Title: Homo sapiens USP16 – Ubiquitin carboxyl-terminal hydrolase 16 [Q9Y5T5] (entries 1 to 184 of 368)

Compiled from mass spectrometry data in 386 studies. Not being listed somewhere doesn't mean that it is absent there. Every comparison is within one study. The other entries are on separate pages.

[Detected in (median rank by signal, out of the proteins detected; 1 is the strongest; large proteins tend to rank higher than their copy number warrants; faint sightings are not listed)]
* QH cells; no. 230 of 3500 (1 study)
* NCI-H929 cells; no. 1000 of 8500 (1 study)
* JJN-3 cells; no. 1200 of 8400 (1 study)
* intermediate monocytes; no. 860 of 4100 (1 study)
* OCI-Ly1 cells; no. 1400 of 7900 (1 study)
* RC-K8 cells; no. 1800 of 7800 (1 study)
* prostate cancer organoids; no. 1800 of 7100 (1 study)
* 1321N1 cells; no. 2500 of 11000 (1 study)
* HEK293 Flp-In cells; no. 2400 of 8400 (1 study)
* KBM-7 cells; no. 2300 of 7500 (1 study)
* mammary epithelial and breast cancer cell lines; no. 1700 of 4300 (1 study)
* foreskin fibroblasts; no. 2300 of 7200 (1 study)
* SU-DIPGXIII cells; no. 1400 of 2600 (1 study)
* Flp-In 293 cells; no. 2400 of 7700 (1 study)
* GSC456 glioblastoma stem cells; no. 2300 of 7000 (1 study)
* KCNR cells; no. 2700 of 8700 (1 study)
* MDA-MB-468 cells; no. 2700 of 8800 (2 studies, 2500 to 2900)
* KM12L4a cells; no. 2200 of 5600 (1 study)
* Mast97 cells; no. 2800 of 8700 (1 study)
* lymphoma cell lines; no. 2900 of 9100 (1 study)
* melanoma cells; no. 2600 of 7400 (1 study)
* OCI cells; no. 1600 of 2600 (1 study)
* NALM-6 cells; no. 2800 of 8100 (1 study)
* MD55A3 cells; no. 2800 of 7700 (1 study)
* luminal progenitor cells; no. 2400 of 5800 (1 study)
* skin; no. 2300 of 5200 (1 study)
* MM.1S cells; no. 2600 of 6800 (5 studies, 1200 to 3700)
* HFFF2 cells (Homo sapiens with Human betaherpesvirus 5); no. 2600 of 6800 (1 study)
* SUM159PT cells; no. 2600 of 6800 (2 studies, 1800 to 3500)
* K029A cells; no. 2600 of 6600 (1 study)
* embryoid bodies; no. 2800 of 7200 (1 study)
* hTERT RPE-1 cells; no. 2900 of 7800 (2 studies, 1500 to 4200)
* THP-1 macrophages (Homo sapiens with Vaccinia virus); no. 2800 of 7200 (1 study)
* K562 cells; no. 2700 of 6900 (16 studies, middle half 2100 to 3500)
* OE33 cells; no. 2000 of 3700 (1 study)
* HFFF-TERT fibroblasts; no. 2700 of 6900 (2 studies, 2400 to 3000)
* HFFF2 cells; no. 2700 of 6700 (1 study)
* MAST109 cells; no. 3100 of 8700 (1 study)
* RKO cells; no. 2800 of 7000 (5 studies, 1100 to 4600)
* HAP1 cells; no. 2900 of 7200 (7 studies, 2400 to 4700)
* Ramos cells; no. 2700 of 6600 (3 studies, 2300 to 3100)
* LM2 cells; no. 2900 of 7400 (1 study)
* epithelial cells; no. 1800 of 2900 (1 study)
* KM12 cells; no. 2500 of 5500 (2 studies, 1700 to 3400)
* cultured breast cell line; no. 2900 of 6900 (1 study)
* HT-1080 cells; no. 3100 of 8200 (3 studies, 2700 to 3600)
* LNCaP AI cells; no. 2900 of 6700 (1 study)
* MIA PaCa-2 cells; no. 2800 of 6500 (4 studies, 2700 to 4700)
* HFFF-TERT fibroblasts (Homo sapiens with Vaccinia virus); no. 2900 of 6900 (2 studies, 2700 to 3100)
* SW480 cells; no. 3200 of 8200 (4 studies, 2400 to 4300)
* fibroblasts (Homo sapiens with Murine respirovirus); no. 3000 of 7300 (1 study)
* OVCAR-8 cells; no. 2800 of 6300 (2 studies, 2600 to 3000)
* Flp-In T-REx 293 cells; no. 3300 of 8300 (1 study)
* U2OS cells; no. 3100 of 7400 (9 studies, middle half 2600 to 3900)
* placenta barrier model; no. 3000 of 7000 (1 study)
* tumor; no. 2800 of 6200 (1 study)
* LS180 cells; no. 3800 of 11000 (1 study)
* Kasumi-1 cells; no. 2200 of 3600 (2 studies, 1600 to 2700)
* KM12C cells; no. 3000 of 6800 (1 study)
* 293T cells (Homo sapiens with Severe acute respiratory syndrome coronavirus 2); no. 3200 of 7600 (1 study)
* NCI-H660 cells; no. 3500 of 9500 (1 study)
* T-REx-293 cells; no. 3100 of 7100 (2 studies, 2400 to 3700)
* SK-MEL-28 cells; no. 3800 of 11000 (1 study)
* bone marrow mesenchymal stem cells; no. 3100 of 7100 (1 study)
* LP-1 cells; no. 3300 of 8100 (1 study)
* HaCaT cells (Homo sapiens with Human alphaherpesvirus 1); no. 2800 of 5800 (1 study)
* mesenchymal stem cells; no. 3100 of 6900 (2 studies, 3000 to 3100)
* 293T cells; no. 3200 of 7600 (1 study)
* cancer cell lines; no. 3100 of 6900 (2 studies, 2300 to 3900)
* glioblastoma cells; no. 3500 of 8700 (2 studies, 3300 to 3700)
* 1BR3-hTERT cells; no. 3200 of 7400 (1 study)
* SNU-C5 cells (Homo sapiens with Escherichia coli); no. 3600 of 9100 (1 study)
* MOLT-4 cells; no. 2700 of 5000 (1 study)
* prostate tumor orthograft (Homo sapiens with Mus musculus); no. 2100 of 3100 (1 study)
* osteosarcoma cells; no. 3200 of 7100 (1 study)
* SCC13 cells; no. 2500 of 4400 (1 study)
* HT-29 cells; no. 3300 of 7500 (3 studies, 1500 to 5100)
* TIG-3 cells; no. 3100 of 6700 (1 study)
* D283 Med cells; no. 3800 of 9600 (1 study)
* T cells; no. 2400 of 4000 (1 study)
* NCI-H1568 cells; no. 3300 of 7200 (1 study)
* giant cell tumor of bone cells; no. 3300 of 7000 (1 study)
* GAMG cells; no. 3200 of 7000 (2 studies, 2600 to 3900)
* kidney tubular epithelial cells; no. 3800 of 9200 (1 study)
* UT-7 cells; no. 3000 of 5900 (1 study)
* SNU-C5 cells; no. 3500 of 8000 (1 study)
* U-937 cells; no. 3100 of 6100 (4 studies, 1700 to 4000)
* HFFF-TERT fibroblasts (Homo sapiens with Human betaherpesvirus 5); no. 3500 of 7800 (1 study)
* SW620 cells; no. 3400 of 7300 (2 studies, 3300 to 3500)
* renal proximal tubular epithelial cells (Homo sapiens with BK polyomavirus); no. 3500 of 7500 (1 study)
* T-ALL cells; no. 3500 of 7500 (1 study)
* renal proximal tubular epithelial cells; no. 3500 of 7500 (1 study)
* T2 cells; no. 2800 of 4700 (1 study)
* OPM-2 cells; no. 3700 of 8100 (1 study)
* THP-1 macrophages; no. 3200 of 6300 (2 studies, 2800 to 3700)
* memory T cells; no. 3000 of 5500 (1 study)
* H1299 cells; no. 3500 of 7500 (2 studies, 2700 to 4400)
* HMC3 cells; no. 3700 of 8100 (2 studies)
* HEK293 cells; no. 3500 of 7200 (25 studies, middle half 2500 to 3900)
* VCaP cells; no. 3300 of 6300 (2 studies, 2800 to 3800)
* pancreatic neuroendocrine neoplasm; no. 3500 of 7000 (1 study)
* KM12SM cells; no. 3400 of 6700 (1 study)
* embryonic stem cells; no. 4000 of 9300 (2 studies, 3700 to 4300)
* SCaBER cells; no. 3100 of 5400 (1 study)
* SW1990 cells; no. 3500 of 7000 (1 study)
* urothelial cells (Homo sapiens with BK polyomavirus); no. 3600 of 7500 (1 study)
* induced hepatocytes; no. 3200 of 5900 (1 study)
* MDA-MB-231 cells; no. 3400 of 6500 (12 studies, middle half 2400 to 4000)
* HEK293T cells; no. 3500 of 7000 (22 studies, middle half 2500 to 4200)
* urothelial cells; no. 3700 of 7500 (1 study)
* cardiac organoids; no. 3400 of 6600 (1 study)
* osteoblasts; no. 3600 of 7100 (1 study)
* ARPE-19 cells; no. 3900 of 8300 (1 study)
* NCI-H1975 cells; no. 3800 of 7900 (1 study)
* A549-ACE2 cells (Homo sapiens with Severe acute respiratory syndrome coronavirus 2); no. 3200 of 5700 (2 studies, 3200 to 3300)
* MRC-5 cells (Homo sapiens with Simian adenovirus Y25 with Severe acute respiratory syndrome coronavirus 2); no. 3300 of 5900 (1 study)
* ovarian clear cell carcinoma cells; no. 3300 of 6100 (1 study)
* WM239A cells; no. 3600 of 7200 (1 study)
* HCT116 cells; no. 3700 of 7400 (11 studies, middle half 2800 to 4100)
* cultured cancer cells; no. 3900 of 8300 (1 study)
* PC-3 cells; no. 3700 of 7500 (4 studies, 3500 to 4000)
* C-28/I2 cells; no. 2700 of 3800 (1 study)
* Hs 578T cells; no. 3300 of 5800 (1 study)
* MCF7 and T47D cells; no. 3700 of 7400 (1 study)
* Huh7 cells (Homo sapiens with Severe acute respiratory syndrome coronavirus 2); no. 3800 of 7600 (1 study)
* fibroblasts; no. 3800 of 7500 (2 studies, 3000 to 4500)
* A549-ACE2 cells; no. 3300 of 5700 (2 studies, 3300 to 3400)
* H460 cells; no. 3600 of 6500 (1 study)
* A549 cells (Homo sapiens with Simian adenovirus Y25 with Severe acute respiratory syndrome coronavirus 2); no. 3500 of 6400 (1 study)
* PSN1 cells; no. 4200 of 8900 (1 study)
* T47D cells; no. 3700 of 6900 (1 study)
* AC16 cells (Homo sapiens with Severe acute respiratory syndrome coronavirus 2); no. 2900 of 4400 (1 study)
* SK-MEL-147 cells; no. 4000 of 8000 (1 study)
* BT-549 cells; no. 3800 of 7200 (2 studies, 3700 to 3900)
* BLM cells; no. 3900 of 7700 (1 study)
* A-498 cells; no. 3800 of 7400 (1 study)
* SH-SY5Y cells; no. 4300 of 9000 (6 studies, 3100 to 5600)
* MRC-5 cells; no. 3500 of 5900 (1 study)
* A375 cells; no. 4200 of 8600 (2 studies, 3200 to 5100)
* PANC-1 cells; no. 4000 of 7800 (3 studies, 2700 to 4700)
* A673 cells; no. 3500 of 5900 (2 studies, 3200 to 3800)
* LS1034 cells; no. 4000 of 7900 (1 study)
* DAOY cells; no. 3800 of 7000 (1 study)
* CD34+ hematopoietic stem/progenitor cells; no. 3800 of 7000 (1 study)
* Huh7 cells; no. 3900 of 7600 (7 studies, 3400 to 5900)
* BJ-5ta cells; no. 3600 of 6400 (1 study)
* SK-MEL-239 cells; no. 3100 of 4700 (1 study)
* OV81.2 cells; no. 3800 of 7200 (1 study)
* prostate cancer cells; no. 4500 of 9600 (1 study)
* colon cancer cells; no. 3600 of 6100 (1 study)
* SEM cells; no. 4100 of 8100 (1 study)
* U251 cells; no. 3700 of 6600 (2 studies, 3300 to 4100)
* breast; no. 3500 of 5900 (1 study)
* LPS141 cells; no. 3700 of 6600 (1 study)
* naive T cells; no. 3400 of 5400 (1 study)
* Mono-Mac-6 cells; no. 3600 of 6000 (1 study)
* iPSC-derived macrophages; no. 4400 of 9100 (1 study)
* HCCLM3 cells; no. 3500 of 5800 (1 study)
* MEL202 R625G-DEG cells; no. 4100 of 7900 (1 study)
* Ishikawa cells; no. 3800 of 6800 (1 study)
* HEL92.1.7 cells; no. 3500 of 5800 (1 study)
* BT-20 cells; no. 4200 of 8100 (1 study)
* U-87 MG cells; no. 4000 of 7400 (1 study)
* OVCAR-3 cells; no. 4400 of 8700 (2 studies, 3700 to 5100)
* glioma stem cells; no. 4300 of 8500 (2 studies, 4300 to 4400)
* SW1463 cells; no. 4400 of 8600 (1 study)
* peripheral blood mononuclear cells; no. 3600 of 5900 (1 study)
* heart left ventricle; no. 3500 of 5600 (2 studies, 1800 to 5300)
* cancer-associated fibroblasts; no. 3900 of 6700 (2 studies, 3800 to 4000)
* Jurkat cells; no. 4100 of 7500 (7 studies, 2300 to 5700)
* U1 cells (Homo sapiens with Human immunodeficiency virus 1); no. 3800 of 6400 (1 study)
* AML cells; no. 3700 of 6000 (3 studies, 2900 to 4000)
* VL-17A cells; no. 3700 of 6100 (1 study)
* pancreatic tumor; no. 4300 of 8200 (2 studies, 4300 to 4400)
* testis; no. 3600 of 5700 (1 study)
* MM6 cells; no. 3700 of 5900 (1 study)
* induced pluripotent stem cells; no. 4200 of 7700 (6 studies, 1700 to 6100)
* esophagus; no. 3700 of 6000 (1 study)
* LNCaP cells; no. 3900 of 6400 (4 studies, 3500 to 4200)
* SIG-M5 cells; no. 3700 of 5800 (1 study)
* LX-2 cells; no. 4200 of 7300 (2 studies, 4100 to 4200)
* A431 cells; no. 4400 of 8000 (2 studies, 4000 to 4700)
* umbilical vein endothelial cells; no. 3900 of 6500 (1 study)
* THP-1 cells; no. 3800 of 6100 (7 studies, 2800 to 4300)